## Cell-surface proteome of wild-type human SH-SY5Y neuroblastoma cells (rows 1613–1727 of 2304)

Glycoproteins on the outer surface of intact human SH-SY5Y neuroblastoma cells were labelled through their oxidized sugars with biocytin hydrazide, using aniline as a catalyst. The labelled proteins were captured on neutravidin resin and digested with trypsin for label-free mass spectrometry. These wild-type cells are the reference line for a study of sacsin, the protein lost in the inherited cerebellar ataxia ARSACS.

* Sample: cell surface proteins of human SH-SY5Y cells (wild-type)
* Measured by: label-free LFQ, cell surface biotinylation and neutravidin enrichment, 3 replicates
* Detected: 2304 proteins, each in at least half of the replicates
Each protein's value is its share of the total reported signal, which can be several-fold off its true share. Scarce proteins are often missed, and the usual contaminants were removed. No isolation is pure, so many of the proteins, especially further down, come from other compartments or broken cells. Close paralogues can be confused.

{"rank": 1613, "gene": "LMAN2L", "description": "VIP36-like protein", "amount (ppm)": 60, "found in": "3/3"}
{"rank": 1614, "gene": "GPI", "description": "Glucose-6-phosphate isomerase", "amount (ppm)": 60, "found in": "3/3"}
{"rank": 1615, "gene": "SRSF9", "description": "Serine/arginine-rich splicing factor 9", "amount (ppm)": 60, "found in": "3/3"}
{"rank": 1616, "gene": "EPB41L5", "description": "Band 4.1-like protein 5", "amount (ppm)": 60, "found in": "3/3"}
{"rank": 1617, "gene": "LPCAT2", "description": "Lysophosphatidylcholine acyltransferase 2", "amount (ppm)": 60, "found in": "3/3"}
{"rank": 1618, "gene": "POPDC1", "description": "Popeye domain-containing protein 1", "amount (ppm)": 60, "found in": "3/3"}
{"rank": 1619, "gene": "UBAC2", "description": "Ubiquitin-associated domain-containing protein 2", "amount (ppm)": 60, "found in": "2/3"}
{"rank": 1620, "gene": "CISD1", "description": "CDGSH iron-sulfur domain-containing protein 1", "amount (ppm)": 60, "found in": "3/3"}
{"rank": 1621, "gene": "NUP214", "description": "Nuclear pore complex protein Nup214", "amount (ppm)": 60, "found in": "3/3"}
{"rank": 1622, "gene": "OS9", "description": "Protein OS-9", "amount (ppm)": 60, "found in": "3/3"}
{"rank": 1623, "gene": "CD320", "description": "CD320 antigen", "amount (ppm)": 60, "found in": "2/3"}
{"rank": 1624, "gene": "SCO2", "description": "Protein SCO2 homolog, mitochondrial", "amount (ppm)": 60, "found in": "3/3"}
{"rank": 1625, "gene": "SURF1", "description": "Surfeit locus protein 1", "amount (ppm)": 60, "found in": "3/3"}
{"rank": 1626, "gene": "KDELR1", "description": "ER lumen protein-retaining receptor 1", "amount (ppm)": 60, "found in": "3/3"}
{"rank": 1627, "gene": "HS6ST2", "description": "Heparan-sulfate 6-O-sulfotransferase 2", "amount (ppm)": 60, "found in": "3/3"}
{"rank": 1628, "gene": "SYMPK", "description": "Symplekin", "amount (ppm)": 59, "found in": "3/3"}
{"rank": 1629, "gene": "SUMF1", "description": "Formylglycine-generating enzyme", "amount (ppm)": 59, "found in": "3/3"}
{"rank": 1630, "gene": "MRPS14", "description": "Small ribosomal subunit protein uS14m", "amount (ppm)": 59, "found in": "2/3"}
{"rank": 1631, "gene": "CNTN4", "description": "Contactin-4", "amount (ppm)": 59, "found in": "3/3"}
{"rank": 1632, "gene": "FKRP", "description": "Ribitol 5-phosphate transferase FKRP", "amount (ppm)": 59, "found in": "3/3"}
{"rank": 1633, "gene": "MRPL47", "description": "Large ribosomal subunit protein uL29m", "amount (ppm)": 59, "found in": "2/3"}
{"rank": 1634, "gene": "ZDHHC5", "description": "Palmitoyltransferase ZDHHC5", "amount (ppm)": 59, "found in": "3/3"}
{"rank": 1635, "gene": "PLBD2", "description": "Putative phospholipase B-like 2", "amount (ppm)": 59, "found in": "3/3"}
{"rank": 1636, "gene": "RRAS2", "description": "Ras-related protein R-Ras2", "amount (ppm)": 59, "found in": "3/3"}
{"rank": 1637, "gene": "ACTR3", "description": "Actin-related protein 3", "amount (ppm)": 59, "found in": "3/3"}
{"rank": 1638, "gene": "SNW1", "description": "SNW domain-containing protein 1", "amount (ppm)": 59, "found in": "3/3"}
{"rank": 1639, "gene": "TP53BP1", "description": "TP53-binding protein 1", "amount (ppm)": 59, "found in": "3/3"}
{"rank": 1640, "gene": "DOLPP1", "description": "Dolichyldiphosphatase 1", "amount (ppm)": 59, "found in": "3/3"}
{"rank": 1641, "gene": "PNPT1", "description": "Polyribonucleotide nucleotidyltransferase 1, mitochondrial", "amount (ppm)": 59, "found in": "3/3"}
{"rank": 1642, "gene": "TCERG1", "description": "Transcription elongation regulator 1", "amount (ppm)": 59, "found in": "3/3"}
{"rank": 1643, "gene": "PRXL2A", "description": "Peroxiredoxin-like 2A", "amount (ppm)": 59, "found in": "3/3"}
{"rank": 1644, "gene": "MYEF2", "description": "Myelin expression factor 2", "amount (ppm)": 59, "found in": "3/3"}
{"rank": 1645, "gene": "VKORC1L1", "description": "Vitamin K epoxide reductase complex subunit 1-like protein 1", "amount (ppm)": 58, "found in": "3/3"}
{"rank": 1646, "gene": "LRRC57", "description": "Leucine-rich repeat-containing protein 57", "amount (ppm)": 58, "found in": "3/3"}
{"rank": 1647, "gene": "COQ5", "description": "2-methoxy-6-polyprenyl-1,4-benzoquinol methylase, mitochondrial", "amount (ppm)": 58, "found in": "3/3"}
{"rank": 1648, "gene": "RAB3D", "description": "Ras-related protein Rab-3D", "amount (ppm)": 58, "found in": "3/3"}
{"rank": 1649, "gene": "BCAS2", "description": "Pre-mRNA-splicing factor SPF27", "amount (ppm)": 58, "found in": "3/3"}
{"rank": 1650, "gene": "RFC4", "description": "Replication factor C subunit 4", "amount (ppm)": 58, "found in": "3/3"}
{"rank": 1651, "gene": "RAB32", "description": "Ras-related protein Rab-32", "amount (ppm)": 58, "found in": "3/3"}
{"rank": 1652, "gene": "EDEM3", "description": "ER degradation-enhancing alpha-mannosidase-like protein 3", "amount (ppm)": 58, "found in": "3/3"}
{"rank": 1653, "gene": "RBBP6", "description": "E3 ubiquitin-protein ligase RBBP6", "amount (ppm)": 58, "found in": "3/3"}
{"rank": 1654, "gene": "STAG2", "description": "Cohesin subunit SA-2", "amount (ppm)": 58, "found in": "3/3"}
{"rank": 1655, "gene": "XPO7", "description": "Exportin-7", "amount (ppm)": 57, "found in": "3/3"}
{"rank": 1656, "gene": "GNB4", "description": "Guanine nucleotide-binding protein subunit beta-4", "amount (ppm)": 57, "found in": "3/3"}
{"rank": 1657, "gene": "GRID1", "description": "Glutamate receptor ionotropic, delta-1", "amount (ppm)": 57, "found in": "3/3"}
{"rank": 1658, "gene": "NCR3LG1", "description": "Natural cytotoxicity triggering receptor 3 ligand 1", "amount (ppm)": 57, "found in": "3/3"}
{"rank": 1659, "gene": "ARPC3", "description": "Actin-related protein 2/3 complex subunit 3", "amount (ppm)": 57, "found in": "3/3"}
{"rank": 1660, "gene": "TSPO", "description": "Translocator protein", "amount (ppm)": 57, "found in": "2/3"}
{"rank": 1661, "gene": "LEO1", "description": "RNA polymerase-associated protein LEO1", "amount (ppm)": 57, "found in": "3/3"}
{"rank": 1662, "gene": "CLGN", "description": "Calmegin", "amount (ppm)": 57, "found in": "3/3"}
{"rank": 1663, "gene": "CRMP1", "description": "Dihydropyrimidinase-related protein 1", "amount (ppm)": 57, "found in": "3/3"}
{"rank": 1664, "gene": "PHIP", "description": "PH-interacting protein", "amount (ppm)": 57, "found in": "3/3"}
{"rank": 1665, "gene": "NFS1", "description": "Cysteine desulfurase", "amount (ppm)": 57, "found in": "3/3"}
{"rank": 1666, "gene": "MRPS15", "description": "Small ribosomal subunit protein uS15m", "amount (ppm)": 57, "found in": "3/3"}
{"rank": 1667, "gene": "EIF3D", "description": "Eukaryotic translation initiation factor 3 subunit D", "amount (ppm)": 57, "found in": "3/3"}
{"rank": 1668, "gene": "NAMPT", "description": "Nicotinamide phosphoribosyltransferase", "amount (ppm)": 57, "found in": "3/3"}
{"rank": 1669, "gene": "GXYLT1", "description": "Glucoside xylosyltransferase 1", "amount (ppm)": 57, "found in": "3/3"}
{"rank": 1670, "gene": "PELP1", "description": "Proline-, glutamic acid- and leucine-rich protein 1", "amount (ppm)": 57, "found in": "3/3"}
{"rank": 1671, "gene": "AAAS", "description": "Aladin", "amount (ppm)": 57, "found in": "3/3"}
{"rank": 1672, "gene": "PES1", "description": "Pescadillo homolog", "amount (ppm)": 56, "found in": "3/3"}
{"rank": 1673, "gene": "CADM2", "description": "Cell adhesion molecule 2", "amount (ppm)": 56, "found in": "3/3"}
{"rank": 1674, "gene": "EMC3", "description": "ER membrane protein complex subunit 3", "amount (ppm)": 56, "found in": "3/3"}
{"rank": 1675, "gene": "NTPCR", "description": "Cancer-related nucleoside-triphosphatase", "amount (ppm)": 56, "found in": "3/3"}
{"rank": 1676, "gene": "MTREX", "description": "Exosome RNA helicase MTR4", "amount (ppm)": 56, "found in": "3/3"}
{"rank": 1677, "gene": "ALDH7A1", "description": "Alpha-aminoadipic semialdehyde dehydrogenase", "amount (ppm)": 56, "found in": "3/3"}
{"rank": 1678, "gene": "UFL1", "description": "E3 UFM1-protein ligase 1", "amount (ppm)": 56, "found in": "2/3"}
{"rank": 1679, "gene": "HDLBP", "description": "Vigilin", "amount (ppm)": 56, "found in": "3/3"}
{"rank": 1680, "gene": "TMEM259", "description": "Membralin", "amount (ppm)": 56, "found in": "3/3"}
{"rank": 1681, "gene": "COPG2", "description": "Coatomer subunit gamma-2", "amount (ppm)": 56, "found in": "3/3"}
{"rank": 1682, "gene": "TOR1B", "description": "Torsin-1B", "amount (ppm)": 56, "found in": "3/3"}
{"rank": 1683, "gene": "COQ6", "description": "Ubiquinone biosynthesis monooxygenase COQ6, mitochondrial", "amount (ppm)": 56, "found in": "3/3"}
{"rank": 1684, "gene": "PRKAR2A", "description": "cAMP-dependent protein kinase type II-alpha regulatory subunit", "amount (ppm)": 55, "found in": "3/3"}
{"rank": 1685, "gene": "RCL1", "description": "RNA 3'-terminal phosphate cyclase-like protein", "amount (ppm)": 55, "found in": "3/3"}
{"rank": 1686, "gene": "UBQLN4", "description": "Ubiquilin-4", "amount (ppm)": 55, "found in": "3/3"}
{"rank": 1687, "gene": "LAMA5", "description": "Laminin subunit alpha-5", "amount (ppm)": 55, "found in": "2/3"}
{"rank": 1688, "gene": "OCIAD1", "description": "OCIA domain-containing protein 1", "amount (ppm)": 55, "found in": "3/3"}
{"rank": 1689, "gene": "CHPF2", "description": "Chondroitin sulfate glucuronyltransferase", "amount (ppm)": 55, "found in": "3/3"}
{"rank": 1690, "gene": "NAP1L1", "description": "Nucleosome assembly protein 1-like 1", "amount (ppm)": 55, "found in": "3/3"}
{"rank": 1691, "gene": "DKK1", "description": "Dickkopf-related protein 1", "amount (ppm)": 55, "found in": "2/3"}
{"rank": 1692, "gene": "LARS2", "description": "Leucine--tRNA ligase, mitochondrial", "amount (ppm)": 55, "found in": "3/3"}
{"rank": 1693, "gene": "CPNE3", "description": "Copine-3", "amount (ppm)": 55, "found in": "3/3"}
{"rank": 1694, "gene": "PBRM1", "description": "Protein polybromo-1", "amount (ppm)": 55, "found in": "3/3"}
{"rank": 1695, "gene": "FUT11", "description": "GDP-fucose protein O-fucosyltransferase 4", "amount (ppm)": 55, "found in": "3/3"}
{"rank": 1696, "gene": "ETFDH", "description": "Electron transfer flavoprotein-ubiquinone oxidoreductase, mitochondrial", "amount (ppm)": 55, "found in": "3/3"}
{"rank": 1697, "gene": "ABHD11", "description": "sn-1-specific diacylglycerol lipase ABHD11", "amount (ppm)": 55, "found in": "3/3"}
{"rank": 1698, "gene": "ABCF2", "description": "ATP-binding cassette sub-family F member 2", "amount (ppm)": 55, "found in": "3/3"}
{"rank": 1699, "gene": "PTPRU", "description": "Receptor-type tyrosine-protein phosphatase U", "amount (ppm)": 54, "found in": "3/3"}
{"rank": 1700, "gene": "FAHD1", "description": "Oxaloacetate tautomerase FAHD1, mitochondrial", "amount (ppm)": 54, "found in": "3/3"}
{"rank": 1701, "gene": "PCK2", "description": "Phosphoenolpyruvate carboxykinase [GTP], mitochondrial", "amount (ppm)": 54, "found in": "3/3"}
{"rank": 1702, "gene": "POMGNT2", "description": "Protein O-linked-mannose beta-1,4-N-acetylglucosaminyltransferase 2", "amount (ppm)": 54, "found in": "3/3"}
{"rank": 1703, "gene": "USP5", "description": "Ubiquitin carboxyl-terminal hydrolase 5", "amount (ppm)": 54, "found in": "3/3"}
{"rank": 1704, "gene": "PRPF4", "description": "U4/U6 small nuclear ribonucleoprotein Prp4", "amount (ppm)": 54, "found in": "3/3"}
{"rank": 1705, "gene": "NFIB/NFIA", "description": "Nuclear factor 1 B-type", "amount (ppm)": 54, "found in": "3/3"}
{"rank": 1706, "gene": "GLDC", "description": "Glycine dehydrogenase (decarboxylating), mitochondrial", "amount (ppm)": 54, "found in": "3/3"}
{"rank": 1707, "gene": "RBFOX2/RBFOX1", "description": "RNA binding protein fox-1 homolog 2", "amount (ppm)": 54, "found in": "3/3"}
{"rank": 1708, "gene": "PLCB3", "description": "1-phosphatidylinositol 4,5-bisphosphate phosphodiesterase beta-3", "amount (ppm)": 54, "found in": "3/3"}
{"rank": 1709, "gene": "RTF1", "description": "RNA polymerase-associated protein RTF1 homolog", "amount (ppm)": 54, "found in": "2/3"}
{"rank": 1710, "gene": "NAGLU", "description": "Alpha-N-acetylglucosaminidase", "amount (ppm)": 54, "found in": "3/3"}
{"rank": 1711, "gene": "SF3A3", "description": "Splicing factor 3A subunit 3", "amount (ppm)": 54, "found in": "3/3"}
{"rank": 1712, "gene": "DDX24", "description": "ATP-dependent RNA helicase DDX24", "amount (ppm)": 54, "found in": "2/3"}
{"rank": 1713, "gene": "PDK1", "description": "[Pyruvate dehydrogenase (acetyl-transferring)] kinase isozyme 1, mitochondrial", "amount (ppm)": 53, "found in": "3/3"}
{"rank": 1714, "gene": "PDPR", "description": "Pyruvate dehydrogenase phosphatase regulatory subunit, mitochondrial", "amount (ppm)": 53, "found in": "3/3"}
{"rank": 1715, "gene": "RNASET2", "description": "Ribonuclease T2", "amount (ppm)": 53, "found in": "2/3"}
{"rank": 1716, "gene": "CUL3", "description": "Cullin-3", "amount (ppm)": 53, "found in": "3/3"}
{"rank": 1717, "gene": "ADCY6", "description": "Adenylate cyclase type 6", "amount (ppm)": 53, "found in": "3/3"}
{"rank": 1718, "gene": "RPF2", "description": "Ribosome production factor 2 homolog", "amount (ppm)": 53, "found in": "3/3"}
{"rank": 1719, "gene": "TAOK1", "description": "Serine/threonine-protein kinase TAO1", "amount (ppm)": 53, "found in": "3/3"}
{"rank": 1720, "gene": "CYP51A1", "description": "Lanosterol 14-alpha demethylase", "amount (ppm)": 53, "found in": "3/3"}
{"rank": 1721, "gene": "NSF", "description": "Vesicle-fusing ATPase", "amount (ppm)": 53, "found in": "3/3"}
{"rank": 1722, "gene": "OTUB1", "description": "Ubiquitin thioesterase OTUB1", "amount (ppm)": 53, "found in": "3/3"}
{"rank": 1723, "gene": "ARSB", "description": "Arylsulfatase B", "amount (ppm)": 53, "found in": "3/3"}
{"rank": 1724, "gene": "EZR", "description": "Ezrin", "amount (ppm)": 53, "found in": "3/3"}
{"rank": 1725, "gene": "TUSC3", "description": "Dolichyl-diphosphooligosaccharide--protein glycosyltransferase subunit TUSC3", "amount (ppm)": 53, "found in": "3/3"}
{"rank": 1726, "gene": "WTAP", "description": "Pre-mRNA-splicing regulator WTAP", "amount (ppm)": 52, "found in": "3/3"}
{"rank": 1727, "gene": "HSDL2", "description": "Hydroxysteroid dehydrogenase-like protein 2", "amount (ppm)": 52, "found in": "3/3"}